## Deubiquitinases captured by the HA-Ub-PA activity probe from human SH-SY5Y neuroblastoma lysate

HA-Ub-PA is ubiquitin carrying an HA tag and a propargylamine warhead. It forms a covalent bond with the active-site cysteine of catalytically active cysteine-protease deubiquitinases (DUBs). Lysates of the human neuroblastoma line SH-SY5Y were labelled with the probe and the labelled enzymes were pulled down with anti-HA beads. The comparison is against anti-HA pull-downs from lysate that received no probe, so enrichment reports which active DUBs the probe captured.

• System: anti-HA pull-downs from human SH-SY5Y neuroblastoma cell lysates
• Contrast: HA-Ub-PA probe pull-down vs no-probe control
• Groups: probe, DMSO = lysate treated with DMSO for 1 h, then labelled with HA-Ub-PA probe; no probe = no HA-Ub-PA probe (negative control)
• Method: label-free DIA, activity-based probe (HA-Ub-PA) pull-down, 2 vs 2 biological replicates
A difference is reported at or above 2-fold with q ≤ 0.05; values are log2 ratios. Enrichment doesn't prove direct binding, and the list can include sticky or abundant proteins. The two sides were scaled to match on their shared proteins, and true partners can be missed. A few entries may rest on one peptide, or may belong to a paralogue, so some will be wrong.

Of 1059 proteins tested, 71 were enriched.

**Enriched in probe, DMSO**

| gene | description | log2 ratio | same direction in | q |
| --- | --- | --- | --- | --- |
| USP5 | Ubiquitin carboxyl-terminal hydrolase 5 | +7.6 | 2/2 | 3e-06 |
| UCHL5 | Ubiquitin carboxyl-terminal hydrolase isozyme L5 | +7.6 | 2/2 | 3e-06 |
| USP14 | Ubiquitin carboxyl-terminal hydrolase 14 | +7.4 | 2/2 | 3e-06 |
| UCHL1 | Ubiquitin carboxyl-terminal hydrolase isozyme L1 | +6.9 | 2/2 | 3e-06 |
| USP7 | Ubiquitin carboxyl-terminal hydrolase 7 | +6.2 | 2/2 | 0.004 |
| OTUB1 | Ubiquitin thioesterase OTUB1 | +5.0 | 2/2 | 6e-06 |
| USP9X | Ubiquitin carboxyl-terminal hydrolase 9X | +4.8 | 2/2 | 0.009 |
| USP8 | Ubiquitin carboxyl-terminal hydrolase 8 | +3.4 | 2/2 | 0.0001 |
| TXNRD1 | Thioredoxin reductase 1, cytoplasmic | +2.1 | 2/2 | 0.007 |
| CTNNB1 | Catenin beta-1 | +2.1 | 2/2 | 0.02 |
| RAB13 | Ras-related protein Rab-13 | +2.1 | 2/2 | 0.01 |
| HUWE1 | E3 ubiquitin-protein ligase HUWE1 | +1.8 | 2/2 | 0.0004 |
| HSD17B11 | Estradiol 17-beta-dehydrogenase 11 | +1.7 | 2/2 | 0.01 |
| SCCPDH | Saccharopine dehydrogenase-like oxidoreductase | +1.5 | 2/2 | 0.05 |
| PDLIM5 | PDZ and LIM domain protein 5 | +1.4 | 2/2 | 0.02 |
| KIF21A | Kinesin-like protein KIF21A | +1.4 | 2/2 | 0.03 |
| ADD3 | Gamma-adducin | +1.4 | 2/2 | 0.02 |
| EIF3G | Eukaryotic translation initiation factor 3 subunit G | +1.3 | 2/2 | 0.005 |
| AIFM1 | Apoptosis-inducing factor 1, mitochondrial | +1.3 | 2/2 | 0.01 |
| DRG2 | Developmentally-regulated GTP-binding protein 2 | +1.3 | 2/2 | 0.02 |
| RNMT | mRNA cap guanine-N(7) methyltransferase | +1.3 | 2/2 | 0.02 |
| MYDGF | Myeloid-derived growth factor | +1.2 | 2/2 | 0.02 |
| TES | Testin | +1.2 | 2/2 | 0.02 |
| CBR1 | Carbonyl reductase [NADPH] 1 | +1.2 | 2/2 | 0.02 |
| CAP1 | Adenylyl cyclase-associated protein 1 | +1.2 | 2/2 | 0.003 |
| SLC35B2 | Adenosine 3'-phospho 5'-phosphosulfate transporter 1 | +1.2 | 2/2 | 0.04 |
| ACBD3 | Golgi resident protein GCP60 | +1.2 | 2/2 | 0.03 |
| SERPINH1 | Serpin H1 | +1.2 | 2/2 | 0.005 |
| EEF1A2 | Elongation factor 1-alpha 2 | +1.2 | 2/2 | 0.01 |
| RAB35 | Ras-related protein Rab-35 | +1.1 | 2/2 | 0.03 |
| GGCT | Gamma-glutamylcyclotransferase | +1.1 | 2/2 | 0.02 |
| LSM12 | Protein LSM12 | +1.1 | 2/2 | 0.03 |
| RAB10 | Ras-related protein Rab-10 | +1.1 | 2/2 | 0.02 |
| DPP9 | Dipeptidyl peptidase 9 | +1.1 | 2/2 | 0.03 |
| ABCD3 | ATP-binding cassette sub-family D member 3 | +1.1 | 2/2 | 0.03 |
| DLD | Dihydrolipoyl dehydrogenase, mitochondrial | +1.1 | 2/2 | 0.01 |
| RAB21 | Ras-related protein Rab-21 | +1.0 | 2/2 | 0.02 |
| TMED7 | Transmembrane emp24 domain-containing protein 7 | +1.0 | 2/2 | 0.03 |
| FHL1 | Four and a half LIM domains protein 1 | +1.0 | 2/2 | 0.01 |
| POLDIP2 | Polymerase delta-interacting protein 2 | +1.0 | 2/2 | 0.04 |
| CACYBP | Calcyclin-binding protein | +1.0 | 2/2 | 0.01 |
| ATP2A2 | Sarcoplasmic/endoplasmic reticulum calcium ATPase 2 | +1.0 | 2/2 | 0.02 |

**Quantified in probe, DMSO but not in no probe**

| gene | protein | replicates detected |
| --- | --- | --- |
| USP11 | Ubiquitin carboxyl-terminal hydrolase 11 | 2/2 |
| USP4 | Ubiquitin carboxyl-terminal hydrolase 4 | 2/2 |
| USP28 | Ubiquitin carboxyl-terminal hydrolase 28 | 2/2 |
| USP16 | Ubiquitin carboxyl-terminal hydrolase 16 | 2/2 |
| OTUD6B | Deubiquitinase OTUD6B | 2/2 |
| USP32 | Ubiquitin carboxyl-terminal hydrolase 32 | 2/2 |
| USP38 | Ubiquitin carboxyl-terminal hydrolase 38 | 2/2 |
| CYLD | Ubiquitin carboxyl-terminal hydrolase CYLD | 2/2 |
| USP30 | Ubiquitin carboxyl-terminal hydrolase 30 | 2/2 |
| USP42 | Ubiquitin carboxyl-terminal hydrolase 42 | 2/2 |
| USP46 | Ubiquitin carboxyl-terminal hydrolase 46 | 2/2 |
| OTUD4 | OTU domain-containing protein 4 | 2/2 |
| USP48 | Ubiquitin carboxyl-terminal hydrolase 48 | 2/2 |
| OTUB2 | Ubiquitin thioesterase OTUB2 | 2/2 |
| USP36 | Ubiquitin carboxyl-terminal hydrolase 36 | 2/2 |
| USP22 | Ubiquitin carboxyl-terminal hydrolase 22 | 2/2 |
| USP25 | Ubiquitin carboxyl-terminal hydrolase 25 | 2/2 |
| USP33 | Ubiquitin carboxyl-terminal hydrolase 33 | 2/2 |
| USP12 | Ubiquitin carboxyl-terminal hydrolase 12 | 2/2 |
| USP31 | Ubiquitin carboxyl-terminal hydrolase 31 | 2/2 |
| UBE3C | Ubiquitin-protein ligase E3C | 2/2 |
| USP37 | Ubiquitin carboxyl-terminal hydrolase 37 | 2/2 |
| JOSD2 | Josephin-2 | 2/2 |
| YOD1 | Ubiquitin thioesterase OTU1 | 2/2 |
| USP3 | Ubiquitin carboxyl-terminal hydrolase 3 | 2/2 |
| ZRANB1 | Ubiquitin thioesterase ZRANB1 | 2/2 |
| FLOT1 | Flotillin-1 | 2/2 |
| RBBP9 | Serine hydrolase RBBP9 | 2/2 |
| LMAN1 | Protein ERGIC-53 | 2/2 |

The most strongly enriched rows are cysteine-protease DUBs from the USP, UCH and OTU families, including USP5, UCHL5, USP14, UCHL1, USP7 and OTUB1, and several more USPs were detected only with the probe. The HECT E3 ligase HUWE1, which also uses a catalytic cysteine, is enriched more modestly. Most of the other modestly enriched proteins are abundant cellular proteins that are probably carried along non-specifically.